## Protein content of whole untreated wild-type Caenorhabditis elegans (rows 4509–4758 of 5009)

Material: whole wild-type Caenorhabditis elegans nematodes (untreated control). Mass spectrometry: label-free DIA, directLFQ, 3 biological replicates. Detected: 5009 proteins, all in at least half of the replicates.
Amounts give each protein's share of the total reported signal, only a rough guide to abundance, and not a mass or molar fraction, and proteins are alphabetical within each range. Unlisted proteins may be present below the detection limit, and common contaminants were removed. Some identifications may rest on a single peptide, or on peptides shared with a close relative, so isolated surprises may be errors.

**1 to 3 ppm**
- acl-11 Phospholipid/glycerol acyltransferase domain-containing protein [Q95R12]
- aka-1 FYVE-type domain-containing protein [H2KZI9]
- algn-3 dolichyl-P-Man:Man5GlcNAc2-PP-dolichol alpha-1,3-mannosyltransferase [E5QCI3]
- apb-3 AP-3 complex subunit beta [O45718]
- apc-11 Anaphase-promoting complex subunit 11 [Q20052]
- aqp-11 Aquaporin [O46024]
- arp-6 Actin-like protein C08B11.6 [Q09443]
- B0001.3 DUF4210 domain-containing protein [Q17412]
- B0228.1 Uncharacterized protein B0228.1 [Q09220]
- B0281.3 RING-type domain-containing protein [O16614]
- B0432.11 Uncharacterized protein [P90995]
- bli-2 Nematode cuticle collagen N-terminal domain-containing protein [O01904]
- blos-9 BLOC-1-related complex subunit 8 homolog [O45685]
- btb-14 BTB/POZ domain-containing protein Y57A10B.3 [Q9XWH8]
- C01G12.9 Uncharacterized protein [Q7YX81]
- C01G6.3 Lipoprotein [Q17572]
- C01H6.8 Sensitive to high expression protein 9, mitochondrial [A5JYT3]
- C04E12.2 T20D4.11-like domain-containing protein [O76679]
- C04G6.4 Protein TIC [Q17636]
- C05C10.2 Uncharacterized ATP-dependent helicase C05C10.2 [Q09449]
- C14B1.3 F-box domain-containing protein [Q17962]
- C16A11.2 CCDC93 N-terminal domain-containing protein [H2KYD0]
- C17H12.11 UPF0506 domain-containing protein [O45082]
- C27H6.9 Mitochondrial genome maintenance exonuclease 1 [A9QY30]
- C31H1.5 Phospholipase A(2) [Q18339]
- C31H2.4 Putative protein C31H2.4 [Q18347]
- C39B5.6 Glutamyl-tRNA(Gln) amidotransferase subunit B, mitochondrial [Q9N5X5]
- C41G11.1 Calcineurin-like phosphoesterase domain-containing protein [Q3Y403]
- C44C1.1 G protein-coupled receptor [Q18611]
- C45G9.12 Uncharacterized protein C45G9.12 [Q09283]
- C48B4.7 Uncharacterized protein C48B4.7 [P34361]
- C50D2.6 CPG4 domain-containing protein [Q8ITY7]
- C55A6.6 DeHydrogenases, Short chain [O17721]
- capg-1 Condensin complex subunit capg-1 [G5EFJ4]
- ccg-1 Conserved Cysteine/Glycine domain protein [Q9NA39]
- cec-4 Chromo domain-containing protein cec-4 [Q19972]
- ced-5 CED-5 [G5EEN3]
- CELE_D2096.12 Protein kinase domain-containing protein [Q86ME1]
- CELE_F09F7.5 CRIB domain-containing protein [Q19275]
- CELE_F13H8.11 Lipase_GDSL domain-containing protein [Q95QL1]
- CELE_F16B12.6 AAA domain-containing protein [Q93520]
- CELE_F17C11.11 Uncharacterized protein [Q9BI97]
- CELE_F35G2.1 Sulfhydryl oxidase [Q20063]
- CELE_F35H10.6 Spindle and kinetochore-associated protein 2 [Q20070]
- CELE_F46B6.6 Tr-type G domain-containing protein [Q20447]
- CELE_F54C1.1 glucuronosyltransferase [P91326]
- CELE_F55C10.5 Protein phosphatase 1 regulatory subunit 14B [Q7YX00]
- CELE_F56A8.9 CAB39 protein [C0P287]
- CELE_F59B2.14 C2H2-type domain-containing protein [A8WFP9]
- CELE_F59E11.2 DeHydrogenases, Short chain [O16764]
- CELE_F59E11.5 T20D4.11-like domain-containing protein [O16761]
- CELE_H24K24.2 Protein NLRC3 [A0A0K3AXY5]
- CELE_H35B03.1 START domain-containing protein [Q9TYZ4]
- CELE_K02C4.5 FCH domain-containing protein [Q8I4H7]
- CELE_K08C7.6 GLPGLI family protein [G5EBP0]
- CELE_K09A9.6 Aspartyl/asparaginy/proline hydroxylase domain-containing protein [A8WHT8]
- CELE_M01G5.1 Casc1_N domain-containing protein [O76686]
- CELE_M05D6.5 HIG1 domain-containing protein [Q21524]
- CELE_M162.7 Domain of unknown function WSN domain-containing protein [H2L2I7]
- CELE_M70.3 Domain of unknown function WSN domain-containing protein [Q965J8]
- CELE_R07E5.11 Intraflagellar transport protein 46 homolog [Q21822]
- CELE_T01C8.2 PHB domain-containing protein [Q22065]
- CELE_T05A12.3 Protein SPT2 homolog [Q9GYK8]
- CELE_T07E3.3 DSBA-like thioredoxin domain-containing protein [Q22312]
- CELE_T13F3.6 T20D4.11-like domain-containing protein [O18089]
- CELE_T18D3.1 WD repeat-containing protein 89 [Q22540]
- CELE_T19A6.1 PQ-loop repeat-containing protein 1 [G5EE99]
- CELE_T20B5.2 Uncharacterized protein [Q22600]
- CELE_T20F10.2 Si:ch211-1a19.3 [O18092]
- CELE_T23G7.2 Calcineurin-like phosphoesterase domain-containing protein [Q22704]
- CELE_Y11D7A.10 NADH dehydrogenase [ubiquinone] 1 alpha subcomplex subunit 4 [Q9U2R7]
- CELE_Y17G7B.17 Myeloid leukemia factor [Q9XXH7]
- CELE_Y40H7A.10 Cathepsin L-like proteinase [Q9XWA4]
- CELE_Y45F3A.9 rRNA methyltransferase 1, mitochondrial [Q9XWY8]
- CELE_Y50E8A.6 Glycerol-3-phosphate dehydrogenase [Q9NAF2]
- CELE_Y51H4A.23 Bet_v_1 domain-containing protein [A0A8D6XJG8]
- CELE_Y54F10BM.13 Dual specificity protein phosphatase 19 [Q95XK5]
- CELE_Y56A3A.31 SOSS complex subunit A homolog [A0A1C3NSQ4]
- CELE_Y59A8B.12 MATH domain-containing protein [Q9NEQ5]
- CELE_Y59C2A.2 Membralin [A0A7R9XMY7]
- CELE_Y61A9LA.1 Major facilitator superfamily (MFS) profile domain-containing protein [Q9N309]
- CELE_Y61A9LA.3 C2H2-type domain-containing protein [Q8MXS5]
- CELE_Y69A2AR.1 Brix domain-containing protein [Q95XG1]
- CELE_Y69A2AR.19 Protein-tyrosine-phosphatase [Q95XJ2]
- CELE_Y69E1A.5 Phosphatidylethanolamine-binding protein [Q9XW37]
- CELE_Y6B3B.1 Titin-like [G5ECZ7]
- CELE_Y71H2AM.6 DNA/pantothenate metabolism flavoprotein C-terminal domain-containing protein [Q9BL36]
- CELE_Y92H12BL.5 diphosphoinositol-polyphosphate diphosphatase [Q95XC4]
- CELE_ZC477.7 BAR domain-containing protein [Q23346]
- CELE_ZC506.1 alpha-1,2-Mannosidase [Q09641]
- CELE_ZK973.1 S1 motif domain-containing protein [Q9N4L5]
- cert-1 Ceramide transfer protein [Q93569]
- chaf-1 Chromatin assembly factor 1 subunit A dimerization domain-containing protein [Q9U380]
- chca-1 Copper transport protein [Q5CZ44]
- chil-1 GH18 domain-containing protein [Q14V32]
- chpf-2 EF-hand domain-containing protein [O16343]
- cht-4 GH18 domain-containing protein [Q965P2]
- cka-2 Choline kinase A2 [Q22942]
- clec-10 C-type LECtin [O16660]
- clec-50 C-type lectin domain-containing protein [Q9XUL7]
- cmd-1 Calmodulin [O16305]
- cnnm-1 Metal transporter cnnm-1 [A3QM97]
- coa-7 Cytochrome c oxidase assembly factor 7 homolog [Q23450]
- col-81 Nematode cuticle collagen N-terminal domain-containing protein [Q20135]
- col-90 Putative cuticle collagen 90 [P34340]
- cpna-3 VWFA domain-containing protein [Q17559]
- cpsf-2 Probable cleavage and polyadenylation specificity factor subunit 2 [O17403]
- crh-1 CREB homolog crh-1 [Q9U2I0]
- crn-4 3'-5' exonuclease crn-4 [Q10905]
- crn-5 Exosome complex component RRP46 homolog [G5EG59]
- ctf-18 AAA+ ATPase domain-containing protein [Q21350]
- ctns-1 Cystinosin homolog [Q09500]
- cul-5 Cullin-5 [Q23639]
- cyk-4 Rac GTPase-activating protein 1 [Q9XUS9]
- cyp-13A2 Putative cytochrome P450 CYP13A2 [Q27518]
- daf-16 Forkhead box protein O [O16850]
- daf-3 Smad protein daf-3 [Q95QI7]
- dhhc-4 Zinc finger DHHC domain-containing protein 4 [Q8I0G4]
- dhs-2 17-beta-hydroxysteroid dehydrogenase type 6 [O01758]
- dlgr-1 Protein kinase domain-containing protein [A0A1T5HV05]
- dnc-2 Probable dynactin subunit 2 [Q09248]
- dnj-18 J domain-containing protein [Q22138]
- dnj-27 DnaJ homolog subfamily C member 10 [Q9XWE1]
- dnj-8 DnaJ homolog subfamily C member 16 [Q95QQ1]
- dpy-31 Zinc metalloproteinase dpy-31 [P98060]
- dxbp-1 DNA/RNA-binding protein Kin17 WH-like domain-containing protein [Q9XWF2]
- E02H1.5 Uncharacterized protein E02H1.5 [Q09526]
- egl-21 Carboxypeptidase E [O17754]
- ekl-4 DNA methyltransferase 1-associated protein 1 [A8XQE0]
- elof-1 Transcription elongation factor 1 homolog [Q9XVZ8]
- emc-5 Membrane magnesium transporter [E1B6R8]
- epg-6 Ectopic P granules protein 6 [Q86MP3]
- F13B12.4 Putative pyridoxal-phosphate dependent protein F13B12.4 [Q19374]
- F46B6.12 UPF0587 protein F46B6.12 [Q9BI88]
- F59B2.3 N-acetylglucosamine-6-phosphate deacetylase [P34480]
- fbxa-137 DUF38 domain-containing protein [O16666]
- fcho-1 FCH domain only protein 2 [Q9TXS0]
- fhod-1 Formin HOmology Domain [A0A0K3AU72]
- gcn-2 Eukaryotic translation initiation factor 2-alpha kinase gcn-2 [D0Z5N4]
- gfi-2 ANK_REP_REGION domain-containing protein [Q95ZS1]
- glel-1 RanBD1 domain-containing protein [Q9XW62]
- gpa-12 Guanine nucleotide-binding protein alpha-12 subunit [Q19572]
- grl-14 Ground-like domain-containing protein [Q9XTY2]
- gst-6 Probable glutathione S-transferase 6 [P91252]
- gst-7/gst-8 Probable glutathione S-transferase 7 [P91253]
- ham-3 SWI/SNF chromatin-remodeling accessory subunit 1 [Q09646]
- hex-3 beta-N-acetylhexosaminidase [G5EDG9]
- hrpu-1 B30.2/SPRY domain-containing protein [B9WRU1]
- hum-2 Myosin motor domain-containing protein [G8JY81]
- imp-1 IntraMembrane Protease (IMPAS) family [Q564X0]
- ints-4 INTegrator complex Subunit homolog [O18167]
- let-504 NF-kappa-B-activating protein C-terminal domain-containing protein [Q966L6]
- lid-1 Abhydrolase domain-containing protein lid-1 [O02218]
- lin-13 Zinc finger protein lin-13 [Q11107]
- lin-38 C2H2-type domain-containing protein [O45950]
- lips-17 LIPaSe related [Q09611]
- lipt-1 BPL/LPL catalytic domain-containing protein [O45303]
- lmtr-5 Late endosomal/lysosomal adaptor and MAPK and MTOR activator 5 [O17268]
- mboa-7 Membrane-bound acylglycerophosphatidylinositol O-acyltransferase mboa-7 [Q19468]
- mcm-3ap PCI domain-containing protein [Q19643]
- mct-5 Major facilitator superfamily (MFS) profile domain-containing protein [Q22109]
- mel-26 Protein maternal effect lethal 26 [Q94420]
- melo-1 RRM domain-containing protein [Q9U202]
- memi-3 MEiosis-to-MItosis transition associated [O45603]
- mes-2 Histone-lysine N-methyltransferase mes-2 [O17514]
- micu-3 EF-hand domain-containing protein [Q18874]
- mlp-1 Cysteine-rich protein 1 [Q9GP96]
- moc-2 molybdopterin molybdotransferase [Q23069]
- moc-3 Adenylyltransferase and sulfurtransferase MOCS3 [O44510]
- mog-7 GCF C-terminal domain-containing protein [G5ECH1]
- mpst-7 Rhodanese domain-containing protein [G5EEV0]
- mrpl-36 Ribosomal protein [Q7YWY8]
- mrps-21 Mitochondrial Ribosomal Protein, Small [Q9GYI2]
- mtx-1 Metaxin-1 homolog [O45503]
- natb-1 N-alpha-acetyltransferase 20 [Q965S3]
- ndub-2 Probable NADH dehydrogenase [ubiquinone] 1 beta subcomplex subunit 2, mitochondrial [Q20412]
- nepr-1 Nuclear envelope phosphatase-regulatory subunit 1 homolog [Q9XXN3]
- nhr-206 Nuclear receptor [Q21803]
- nhx-3 Probable Na(+)/H(+) antiporter nhx-3 [O16452]
- nhx-4 Sodium/hydrogen exchanger [G5EDU2]
- noca-2 EF-hand domain-containing protein [Q22167]
- nrd-1 CID domain-containing protein [O01864]
- nstp-10 GDP-fucose transporter [Q968A5]
- obr-3 PH domain-containing protein [Q8MPR9]
- ooc-5 Torsin-like protein [Q95NU5]
- orc-5 Origin recognition complex subunit 5 C-terminal domain-containing protein [Q23249]
- pamn-1 Probable peptidyl-glycine alpha-amidating monooxygenase pamn-1 [P83388]
- pes-4 K Homology domain-containing protein [Q95Y67]
- pfd-5 Probable prefoldin subunit 5 [Q21993]
- pid-2 Protein pid-2 [Q9N3P1]
- pig-1 Maternal embryonic leucine zipper kinase [U4PR86]
- pigk-1 Putative GPI-anchor transamidase [P49048]
- pqn-82 Prion-like-(Q/N-rich)-domain-bearing protein [Q9N411]
- prmt-6 Methyltransferase domain-containing protein [O61833]
- prp-18 Pre-mRNA-splicing factor 18 [O45431]
- ptr-2 SSD domain-containing protein [P91129]
- ptrn-1 Patronin (microtubule-binding protein) homolog [U4PAZ9]
- puf-8 PUM-HD domain-containing protein [Q09487]
- pxn-2 Peroxidasin homolog pxn-2 [G5EG78]
- rbg-2 Rab3 GTPase-activating protein regulatory subunit [Q22670]
- rbmx-2 RRM domain-containing protein [Q18318]
- rcor-1 REST corepressor rcor-1 [Q95Y41]
- rga-8 Rho-GAP domain-containing protein [A0A2K5AU23]
- rin-1 SH2 domain-containing protein [G5ECF0]
- rnf-113 Probable E3 ubiquitin-protein ligase rnf113 [O17917]
- rnf-145 RING finger protein 145 homolog [Q95Y82]
- seu-1 Protein seu-1 [A9D2P7]
- sft-1 SURF1-like protein [Q9N5N8]
- sir-2.4 NAD-dependent protein deacetylase sir-2.4 [Q95Q89]
- slc-25a42 Mitochondrial coenzyme A transporter SLC25A42 [Q93717]
- sluh-7 Pre-mRNA-splicing factor SLU7 [Q21278]
- smg-8 Nonsense-mediated mRNA decay factor SMG8 [O62301]
- srh-286 Serpentine Receptor, class H [Q9GRZ8]
- sri-4 Serpentine Receptor, class I [O17360]
- srw-100 G-protein coupled receptors family 1 profile domain-containing protein [A0A0K3AT19]
- strd-1 STE20-related kinase adapter protein strd-1 [G5ECN5]
- such-1 Suppressor of spindle checkpoint defect 1 [Q95Q00]
- suds-3 DUF2040 domain-containing protein [Q564Z8]
- sumv-2 Protein sumv-2 [Q22992]
- swsn-7 SWI/SNF chromatin remodeling complex subunit swsn-7 [Q09441]
- syf-2 Pre-mRNA-splicing factor syf-2 [Q09385]
- T19C3.2 Uncharacterized protein T19C3.2 [Q10008]
- T19C3.5 Uncharacterized protein T19C3.5 [Q10011]
- tag-296 Glycolipid transfer protein domain-containing protein [A0A3P6NP42]
- tbc-16 Rab-GAP TBC domain-containing protein [Q20600]
- tbce-1 Tubulin-specific chaperone E [Q20068]
- thoc-3 WD_REPEATS_REGION domain-containing protein [P91867]
- thoc-7 THO complex subunit 7 homolog [Q9U3S3]
- tli-1 CUE domain-containing protein [Q93565]
- trt-1 Telomerase reverse transcriptase [O45321]
- ttc-36 Tetratricopeptide repeat protein 36 [Q20683]
- ttr-21 Transthyretin-like family protein [O17776]
- ttr-26 Transthyretin-like family protein [Q9XXR5]
- ttr-31 Transthyretin-like family protein [Q93805]
- ttr-54 Transthyretin-like family protein [Q22499]
- tyr-2 ShKT domain-containing protein [Q9XUS8]
- ubc-25 Ubiquitin-conjugating enzyme E2 25 [Q93571]
- ubh-2 Ubiquitin carboxyl-terminal hydrolase [Q8MNY0]
- uda-1 Nucleoside-diphosphatase uda-1 [Q9XU84]
- ugt-9 glucuronosyltransferase [O01617]
- vab-1 Ephrin receptor 1 [O61460]
- vps-24 Charged multivesicular body protein 3 [Q9GYK4]
- vps-39 Vacuolar protein sorting-associated protein 39 homolog [Q1ZXS5]
- vps-60 Charged multivesicular body protein 5 [O16458]
- wrb-1 Guided entry of tail-anchored proteins factor 1 [Q8WTM8]
- xpc-1 XPC (Xeroderma Pigmentosum group C) DNA repair gene homolog [Q9N4C3]
- Y73F4A.1 DOMON domain-containing protein Y73F4A.1 [Q9XWC2]
- ZK1236.1 Translation factor GUF1 homolog, mitochondrial [P34617]
- zmp-1 Matrix metalloproteinase-A [G5EGM1]
- zyg-12 Zygote defective protein 12 [Q23529]